## Pseudomonas aeruginosa Lipoprotein (PA14_50630)

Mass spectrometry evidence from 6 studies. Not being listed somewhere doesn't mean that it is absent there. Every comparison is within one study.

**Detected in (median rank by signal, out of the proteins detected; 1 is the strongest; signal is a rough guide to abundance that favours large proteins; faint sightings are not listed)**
- cultured cells; #1100 of 2600 (6 studies, 700 to 1700)
- pellicle biofilm; #1000 of 1800 (1 study)

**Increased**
- Pseudomonas aeruginosa PA14 cells grown in metal-replete chemically defined medium | 10 µM calprotectin vs untreated | 1.6-fold (n=5)